**Proteins co-purifying with HA-tagged wild-type NUDCD3 from human MOLT4 T-cell leukemia cells**

MOLT4, a human T-lymphoblastic leukemia line, was transduced with HA-tagged wild-type NUDCD3 or with an empty vector. Anti-HA immunoprecipitates were compared to identify proteins that bind the bait. NUDCD3 belongs to the NudC family of proteins, which carry a CS domain similar to Hsp90 co-chaperones and help stabilise Kelch-repeat proteins. An inherited homozygous missense variant in NUDCD3 that lowers its protein level impairs V(D)J recombination and causes severe combined immunodeficiency or Omenn syndrome.

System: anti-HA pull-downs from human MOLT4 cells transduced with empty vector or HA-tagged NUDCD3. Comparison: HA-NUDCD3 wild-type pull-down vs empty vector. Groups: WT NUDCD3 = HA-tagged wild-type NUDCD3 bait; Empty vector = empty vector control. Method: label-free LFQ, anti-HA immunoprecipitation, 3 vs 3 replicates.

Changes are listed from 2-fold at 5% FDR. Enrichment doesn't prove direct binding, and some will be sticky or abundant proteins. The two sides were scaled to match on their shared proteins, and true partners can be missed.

Of 836 proteins compared, 10 were enriched.

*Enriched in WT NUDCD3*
NudC domain-containing protein 3 (NUDCD3): 3200-fold, 3/3 agree; Cullin-3 (CUL3): 3.7-fold, 3/3 agree; GTPase IMAP family member 1 (GIMAP1): 2.5-fold, 3/3 agree; Major prion protein (PRNP): 2-fold, 3/3 agree.

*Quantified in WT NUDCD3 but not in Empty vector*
Kelch-like protein 26 (KLHL26): 3/3 replicates; Myb/SANT-like DNA-binding domain-containing protein 3 (MSANTD3): 3/3 replicates; Kelch-like protein 25 (KLHL25): 3/3 replicates; Ubiquitin carboxyl-terminal hydrolase 11 (USP11): 3/3 replicates; Kelch-like protein 13 (KLHL13): 3/3 replicates; Kelch-like protein 24 (KLHL24): 3/3 replicates.

Besides the bait, the clearest co-purifying proteins are cullin-3 and several Kelch-like proteins (KLHL13, KLHL24, KLHL25, KLHL26). These Kelch-like proteins act as substrate adaptors for CUL3 ubiquitin ligases, which fits a role for NUDCD3 in handling Kelch-repeat proteins. The KLHL proteins were not detected in the empty-vector pull-downs.